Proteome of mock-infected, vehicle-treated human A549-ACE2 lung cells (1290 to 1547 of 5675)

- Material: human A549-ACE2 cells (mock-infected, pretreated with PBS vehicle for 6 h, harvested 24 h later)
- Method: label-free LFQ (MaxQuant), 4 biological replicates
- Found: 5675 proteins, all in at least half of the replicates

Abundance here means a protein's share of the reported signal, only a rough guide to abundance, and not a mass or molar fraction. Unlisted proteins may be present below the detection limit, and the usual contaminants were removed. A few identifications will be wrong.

1290. NDUFV1 (NADH dehydrogenase [ubiquinone] flavoprotein 1, mitochondrial): 0.013%
1291. DYNC1LI2 (Cytoplasmic dynein 1 light intermediate chain 2): 0.013%
1292. TBRG4 (FAST kinase domain-containing protein 4): 0.013%
1293. TIMM9 (Mitochondrial import inner membrane translocase subunit Tim9): 0.013%
1294. TMEM33 (Transmembrane protein 33): 0.013%
1295. SPTLC1 (Serine palmitoyltransferase 1): 0.013%
1296. USP14 (Ubiquitin carboxyl-terminal hydrolase 14): 0.013%
1297. HNRNPH2 (Heterogeneous nuclear ribonucleoprotein H2): 0.013%
1298. SSR1 (Translocon-associated protein subunit alpha): 0.013%
1299. MRPL14 (Large ribosomal subunit protein uL14m): 0.013%
1300. SMAD2 (Mothers against decapentaplegic homolog 2): 0.013%
1301. HACD2 (Very-long-chain (3R)-3-hydroxyacyl-CoA dehydratase 2): 0.013%
1302. NIT2 (Omega-amidase NIT2): 0.013%
1303. ANXA6 (Annexin A6): 0.013%
1304. CYBA (Cytochrome b-245 light chain): 0.013%
1305. NDUFA5 (NADH dehydrogenase [ubiquinone] 1 alpha subcomplex subunit 5): 0.013%
1306. EPB41L1 (Band 4.1-like protein 1): 0.013%
1307. GBE1 (1,4-alpha-glucan-branching enzyme): 0.013%
1308. CHD4 (Chromodomain-helicase-DNA-binding protein 4): 0.013%
1309. DECR1 (2,4-dienoyl-CoA reductase [(3E)-enoyl-CoA-producing], mitochondrial): 0.013%
1310. AK4 (Adenylate kinase 4, mitochondrial): 0.013%
1311. EXOC4 (Exocyst complex component 4): 0.013%
1312. BAG2 (BAG family molecular chaperone regulator 2): 0.013%
1313. SEPTIN11 (Septin-11): 0.013%
1314. ACAT1 (Acetyl-CoA acetyltransferase, mitochondrial): 0.013%
1315. NUFIP2 (FMR1-interacting protein NUFIP2): 0.013%
1316. TRA2B (Transformer-2 protein homolog beta): 0.013%
1317. SRSF5 (Serine/arginine-rich splicing factor 5): 0.013%
1318. CLUH (Clustered mitochondria protein homolog): 0.013%
1319. HMGN1 (Non-histone chromosomal protein HMG-14): 0.013%
1320. FKBP2 (Peptidyl-prolyl cis-trans isomerase FKBP2): 0.013%
1321. SNRPE (Small nuclear ribonucleoprotein E): 0.013%
1322. AIP (AH receptor-interacting protein): 0.013%
1323. DUSP3 (Dual specificity protein phosphatase 3): 0.013%
1324. ACE2 (Angiotensin-converting enzyme 2): 0.013%
1325. TNKS1BP1 (182 kDa tankyrase-1-binding protein): 0.013%
1326. DAD1 (Dolichyl-diphosphooligosaccharide--protein glycosyltransferase subunit DAD1): 0.013%
1327. GNPNAT1 (Glucosamine 6-phosphate N-acetyltransferase): 0.013%
1328. PNPO (Pyridoxine-5'-phosphate oxidase): 0.013%
1329. HMGN4 (High mobility group nucleosome-binding domain-containing protein 4): 0.013%
1330. PMM2 (Phosphomannomutase 2): 0.013%
1331. COX17 (Cytochrome c oxidase copper chaperone): 0.013%
1332. NCKAP1 (Nck-associated protein 1): 0.013%
1333. CNP (2',3'-cyclic-nucleotide 3'-phosphodiesterase): 0.013%
1334. PABPC4 (Polyadenylate-binding protein 4): 0.013%
1335. ZC3HAV1 (Zinc finger CCCH-type antiviral protein 1): 0.013%
1336. WDR77 (Methylosome protein WDR77): 0.013%
1337. PAWR (PRKC apoptosis WT1 regulator protein): 0.013%
1338. ACOT7 (Cytosolic acyl coenzyme A thioester hydrolase): 0.013%
1339. SEC24C (Protein transport protein Sec24C): 0.013%
1340. ATP5PF (ATP synthase peripheral stalk subunit F6, mitochondrial): 0.013%
1341. MTCL1 (Microtubule cross-linking factor 1): 0.013%
1342. NKRF (NF-kappa-B-repressing factor): 0.013%
1343. ATP2B1 (Plasma membrane calcium-transporting ATPase 1): 0.013%
1344. SARNP (SAP domain-containing ribonucleoprotein): 0.013%
1345. ITM2B (Integral membrane protein 2B): 0.013%
1346. SGTA (Small glutamine-rich tetratricopeptide repeat-containing protein alpha): 0.013%
1347. FAM136A (Protein FAM136A): 0.013%
1348. B4GALT4 (Beta-1,4-galactosyltransferase 4): 0.013%
1349. LYAR (Cell growth-regulating nucleolar protein): 0.013%
1350. EIF3J (Eukaryotic translation initiation factor 3 subunit J): 0.013%
1351. MT-CO1 (Cytochrome c oxidase subunit 1): 0.013%
1352. IDH2 (Isocitrate dehydrogenase [NADP], mitochondrial): 0.013%
1353. TCEA1 (Transcription elongation factor A protein 1): 0.013%
1354. SLC25A11 (Mitochondrial 2-oxoglutarate/malate carrier protein): 0.013%
1355. UBR4 (E3 ubiquitin-protein ligase UBR4): 0.013%
1356. NDFIP1 (NEDD4 family-interacting protein 1): 0.013%
1357. GET3 (ATPase GET3): 0.013%
1358. SLC25A1 (Tricarboxylate transport protein, mitochondrial): 0.013%
1359. PSMD14 (26S proteasome non-ATPase regulatory subunit 14): 0.013%
1360. PTPRS (Receptor-type tyrosine-protein phosphatase S): 0.013%
1361. NSF (Vesicle-fusing ATPase): 0.012%
1362. DNAJA3 (DnaJ homolog subfamily A member 3, mitochondrial): 0.012%
1363. AP2A2 (AP-2 complex subunit alpha-2): 0.012%
1364. PGM1 (Phosphoglucomutase-1): 0.012%
1365. YKT6 (Synaptobrevin homolog YKT6): 0.012%
1366. CARS1 (Cysteine--tRNA ligase, cytoplasmic): 0.012%
1367. CD2BP2 (CD2 antigen cytoplasmic tail-binding protein 2): 0.012%
1368. TSFM (Elongation factor Ts, mitochondrial): 0.012%
1369. DDX24 (ATP-dependent RNA helicase DDX24): 0.012%
1370. PAIP1 (Polyadenylate-binding protein-interacting protein 1): 0.012%
1371. ETHE1 (Persulfide dioxygenase ETHE1, mitochondrial): 0.012%
1372. RTN1 (Reticulon-1): 0.012%, detected in 3 of 4
1373. SRSF6 (Serine/arginine-rich splicing factor 6): 0.012%
1374. GTPBP4 (GTP-binding protein 4): 0.012%
1375. TMEM14C (Transmembrane protein 14C): 0.012%
1376. NDUFS6 (NADH dehydrogenase [ubiquinone] iron-sulfur protein 6, mitochondrial): 0.012%
1377. FXR1 (RNA-binding protein FXR1): 0.012%
1378. TSPAN3 (Tetraspanin-3): 0.012%
1379. HOOK1 (Protein Hook homolog 1): 0.012%, detected in 3 of 4
1380. TCOF1 (Treacle protein): 0.012%
1381. TMEM256 (Transmembrane protein 256): 0.012%
1382. SRP72 (Signal recognition particle subunit SRP72): 0.012%
1383. ESYT1 (Extended synaptotagmin-1): 0.012%
1384. NAA10 (N-alpha-acetyltransferase 10): 0.012%
1385. CTSB (Cathepsin B): 0.012%
1386. HYPK (Huntingtin-interacting protein K): 0.012%
1387. ANKLE2 (Ankyrin repeat and LEM domain-containing protein 2): 0.012%
1388. LONP1 (Lon protease homolog, mitochondrial): 0.012%
1389. TRNT1 (CCA tRNA nucleotidyltransferase 1, mitochondrial): 0.012%
1390. GORASP2 (Golgi reassembly-stacking protein 2): 0.012%
1391. TMEM109 (Voltage-gated monoatomic cation channel TMEM109): 0.012%
1392. USO1 (General vesicular transport factor p115): 0.012%
1393. ACACA (Acetyl-CoA carboxylase 1): 0.012%
1394. TBCE (Tubulin-specific chaperone E): 0.012%
1395. SAFB (Scaffold attachment factor B1): 0.012%
1396. TMEM43 (Transmembrane protein 43): 0.012%
1397. NAXE (NAD(P)H-hydrate epimerase): 0.012%
1398. GRB2 (Growth factor receptor-bound protein 2): 0.012%
1399. IGBP1 (Immunoglobulin-binding protein 1): 0.012%
1400. PDXDC1 (Pyridoxal-dependent decarboxylase domain-containing protein 1): 0.012%
1401. DNM1L (Dynamin-1-like protein): 0.012%
1402. VPS16 (Vacuolar protein sorting-associated protein 16 homolog): 0.012%
1403. NIFK (MKI67 FHA domain-interacting nucleolar phosphoprotein): 0.012%
1404. CDS2 (Phosphatidate cytidylyltransferase 2): 0.012%
1405. AK1 (Adenylate kinase isoenzyme 1): 0.012%
1406. ACO1 (Cytoplasmic aconitate hydratase): 0.012%
1407. UBE2S (Ubiquitin-conjugating enzyme E2 S): 0.012%
1408. RAB21 (Ras-related protein Rab-21): 0.012%
1409. NAA50 (N-alpha-acetyltransferase 50): 0.012%
1410. NOC2L (Nucleolar complex protein 2 homolog): 0.012%
1411. MSH6 (DNA mismatch repair protein Msh6): 0.012%
1412. ACTBL2 (Beta-actin-like protein 2): 0.012%
1413. UMPS (Uridine 5'-monophosphate synthase): 0.012%
1414. COX20 (Cytochrome c oxidase assembly protein COX20, mitochondrial): 0.012%
1415. PACSIN2 (Protein kinase C and casein kinase substrate in neurons protein 2): 0.012%
1416. SEC23A (Protein transport protein Sec23A): 0.012%
1417. CARS2 (Probable cysteine--tRNA ligase, mitochondrial): 0.012%
1418. ACAA2 (3-ketoacyl-CoA thiolase, mitochondrial): 0.012%
1419. PPA2 (Inorganic pyrophosphatase 2, mitochondrial): 0.012%
1420. ADAR (Double-stranded RNA-specific adenosine deaminase): 0.012%
1421. ATP6V1E1 (V-type proton ATPase subunit E 1): 0.012%
1422. HYOU1 (Hypoxia up-regulated protein 1): 0.012%
1423. EIF2AK2 (Interferon-induced, double-stranded RNA-activated protein kinase): 0.012%
1424. LAGE3 (EKC/KEOPS complex subunit LAGE3): 0.012%
1425. HADH (Hydroxyacyl-coenzyme A dehydrogenase, mitochondrial): 0.012%
1426. AP1G1 (AP-1 complex subunit gamma-1): 0.012%
1427. ABCC1 (Multidrug resistance-associated protein 1): 0.012%
1428. GSTK1 (Glutathione S-transferase kappa 1): 0.012%
1429. DPP9 (Dipeptidyl peptidase 9): 0.012%
1430. IKBIP (Inhibitor of nuclear factor kappa-B kinase-interacting protein): 0.012%
1431. UBE2A (Ubiquitin-conjugating enzyme E2 A): 0.012%
1432. SRSF9 (Serine/arginine-rich splicing factor 9): 0.012%
1433. TRIM25 (E3 ubiquitin/ISG15 ligase TRIM25): 0.012%
1434. NENF (Neudesin): 0.012%
1435. RECQL (ATP-dependent DNA helicase Q1): 0.012%
1436. PPP2R2A (Serine/threonine-protein phosphatase 2A 55 kDa regulatory subunit B alpha isoform): 0.012%
1437. UBQLN4 (Ubiquilin-4): 0.012%
1438. EMP3 (Epithelial membrane protein 3): 0.012%
1439. DNAJC7 (DnaJ homolog subfamily C member 7): 0.012%
1440. ABCB6 (ATP-binding cassette sub-family B member 6): 0.012%
1441. CCDC124 (Coiled-coil domain-containing protein 124): 0.012%
1442. BCL2L2 (Bcl-2-like protein 2): 0.012%
1443. CPNE1 (Copine-1): 0.012%
1444. MYH10 (Myosin-10): 0.012%
1445. SPPL2A (Signal peptide peptidase-like 2A): 0.012%
1446. AP1M1 (AP-1 complex subunit mu-1): 0.012%
1447. ATP5MC2/ATP5MC1/ATP5MC3 (ATP synthase F(0) complex subunit C2, mitochondrial): 0.012%, detected in 3 of 4
1448. TTN (Titin): 0.012%
1449. RFC5 (Replication factor C subunit 5): 0.012%
1450. USP9X (Ubiquitin carboxyl-terminal hydrolase 9X): 0.012%
1451. CPOX (Oxygen-dependent coproporphyrinogen-III oxidase, mitochondrial): 0.012%
1452. THUMPD1 (THUMP domain-containing protein 1): 0.012%
1453. SRRM1 (Serine/arginine repetitive matrix protein 1): 0.012%
1454. LARP1 (La-related protein 1): 0.012%
1455. PRPS2 (Ribose-phosphate pyrophosphokinase 2): 0.012%
1456. PRKAR1A (cAMP-dependent protein kinase type I-alpha regulatory subunit): 0.012%
1457. MTX1 (Metaxin-1): 0.012%
1458. HDAC7 (Histone deacetylase 7): 0.012%
1459. NDUFS4 (NADH dehydrogenase [ubiquinone] iron-sulfur protein 4, mitochondrial): 0.012%
1460. PPIF (Peptidyl-prolyl cis-trans isomerase F, mitochondrial): 0.012%
1461. SLC30A1 (Proton-coupled zinc antiporter SLC30A1): 0.012%
1462. SMC1A (Structural maintenance of chromosomes protein 1A): 0.012%
1463. AP2M1 (AP-2 complex subunit mu): 0.012%
1464. HIBADH (3-hydroxyisobutyrate dehydrogenase, mitochondrial): 0.012%
1465. UGCG (Ceramide glucosyltransferase): 0.012%, detected in 2 of 4
1466. TIMM10 (Mitochondrial import inner membrane translocase subunit Tim10): 0.012%
1467. PELO (Protein pelota homolog): 0.012%
1468. SLC4A2 (Anion exchange protein 2): 0.012%
1469. TESC (Calcineurin B homologous protein 3): 0.012%
1470. SNX1 (Sorting nexin-1): 0.012%
1471. CLIC4 (Chloride intracellular channel protein 4): 0.012%
1472. GULP1 (PTB domain-containing engulfment adapter protein 1): 0.011%
1473. TRIP6 (Thyroid receptor-interacting protein 6): 0.011%
1474. ACIN1 (Apoptotic chromatin condensation inducer in the nucleus): 0.011%
1475. CRK (Adapter molecule crk): 0.011%
1476. PUS7 (Pseudouridylate synthase 7 homolog): 0.011%
1477. U2SURP (U2 snRNP-associated SURP motif-containing protein): 0.011%
1478. SNX5 (Sorting nexin-5): 0.011%
1479. OGDH (2-oxoglutarate dehydrogenase complex component E1): 0.011%
1480. ATP5MJ (ATP synthase F(0) complex subunit j, mitochondrial): 0.011%, detected in 3 of 4
1481. PSPC1 (Paraspeckle component 1): 0.011%
1482. LAP3 (Cytosol aminopeptidase): 0.011%
1483. FAM120A (Constitutive coactivator of PPAR-gamma-like protein 1): 0.011%
1484. FKBP9 (Peptidyl-prolyl cis-trans isomerase FKBP9): 0.011%
1485. CALCOCO2 (Calcium-binding and coiled-coil domain-containing protein 2): 0.011%
1486. NLN (Neurolysin, mitochondrial): 0.011%
1487. PIN4 (Peptidyl-prolyl cis-trans isomerase NIMA-interacting 4): 0.011%
1488. SQOR (Sulfide:quinone oxidoreductase, mitochondrial): 0.011%
1489. TOMM5 (Mitochondrial import receptor subunit TOM5 homolog): 0.011%
1490. UQCRB (Cytochrome b-c1 complex subunit 7): 0.011%
1491. UPP1 (Uridine phosphorylase 1): 0.011%
1492. KLC1 (Kinesin light chain 1): 0.011%
1493. LARS1 (Leucine--tRNA ligase, cytoplasmic): 0.011%
1494. DDX19A/DDX19B (ATP-dependent RNA helicase DDX19A): 0.011%
1495. HSD17B4 (Peroxisomal multifunctional enzyme type 2): 0.011%
1496. RABGGTA (Geranylgeranyl transferase type-2 subunit alpha): 0.011%
1497. NDRG1 (Protein NDRG1): 0.011%
1498. ACTL6A (Actin-like protein 6A): 0.011%
1499. TMEM214 (Transmembrane protein 214): 0.011%
1500. RRP12 (RRP12-like protein): 0.011%
1501. NUBP2 (Cytosolic Fe-S cluster assembly factor NUBP2): 0.011%
1502. OXLD1 (Oxidoreductase-like domain-containing protein 1): 0.011%
1503. DEK (Protein DEK): 0.011%
1504. AP3B1 (AP-3 complex subunit beta-1): 0.011%
1505. GALNT2 (Polypeptide N-acetylgalactosaminyltransferase 2): 0.011%
1506. SLC16A1 (Monocarboxylate transporter 1): 0.011%
1507. NDUFA4 (Cytochrome c oxidase subunit NDUFA4): 0.011%
1508. FAM114A1 (Protein NOXP20): 0.011%
1509. SRSF10 (Serine/arginine-rich splicing factor 10): 0.011%
1510. AKAP11 (A-kinase anchor protein 11): 0.011%
1511. ARF5 (ADP-ribosylation factor 5): 0.011%
1512. NPLOC4 (Nuclear protein localization protein 4 homolog): 0.011%
1513. TRIP13 (Pachytene checkpoint protein 2 homolog): 0.011%
1514. PFDN5 (Prefoldin subunit 5): 0.011%
1515. TOR1AIP2 (Torsin-1A-interacting protein 2): 0.011%
1516. STX16 (Syntaxin-16): 0.011%
1517. SULT1A3/SULT1A4 (Sulfotransferase 1A3): 0.011%
1518. ARL3 (ADP-ribosylation factor-like protein 3): 0.011%
1519. AP2A1 (AP-2 complex subunit alpha-1): 0.011%
1520. UCHL3 (Ubiquitin carboxyl-terminal hydrolase isozyme L3): 0.011%
1521. APOL2 (Apolipoprotein L2): 0.011%
1522. ATP5MK (ATP synthase F(0) complex subunit k, mitochondrial): 0.011%
1523. ABCF1 (ATP-binding cassette sub-family F member 1): 0.011%
1524. SDC1 (Syndecan-1): 0.011%
1525. FLCN (Folliculin): 0.011%
1526. PNN (Pinin): 0.011%
1527. RPL26L1 (Ribosomal protein uL24-like): 0.011%
1528. ITGB5 (Integrin beta-5): 0.011%
1529. NCOA4 (Nuclear receptor coactivator 4): 0.011%
1530. SUGT1 (Protein SGT1 homolog): 0.011%
1531. SEC23IP (SEC23-interacting protein): 0.011%
1532. RBM39 (RNA-binding protein 39): 0.011%
1533. ALDH7A1 (Alpha-aminoadipic semialdehyde dehydrogenase): 0.011%
1534. CHCHD2/CHCHD2P9 (Coiled-coil-helix-coiled-coil-helix domain-containing protein 2): 0.011%
1535. PFDN6 (Prefoldin subunit 6): 0.011%
1536. RPE (Ribulose-phosphate 3-epimerase): 0.011%
1537. MAT2B (Methionine adenosyltransferase 2 subunit beta): 0.011%
1538. ABHD14B (Putative protein-lysine deacylase ABHD14B): 0.011%
1539. BAX (Apoptosis regulator BAX): 0.011%
1540. NHERF1 (Na(+)/H(+) exchange regulatory cofactor NHE-RF1): 0.011%
1541. ELAC2 (Zinc phosphodiesterase ELAC protein 2): 0.011%
1542. ATG5 (Autophagy protein 5): 0.011%
1543. PAK4 (Serine/threonine-protein kinase PAK 4): 0.011%
1544. HSPBP1 (Hsp70-binding protein 1): 0.011%
1545. NCAPG (Condensin complex subunit 3): 0.011%
1546. IRAK4 (Interleukin-1 receptor-associated kinase 4): 0.011%, detected in 2 of 4
1547. RBBP9 (Serine hydrolase RBBP9): 0.011%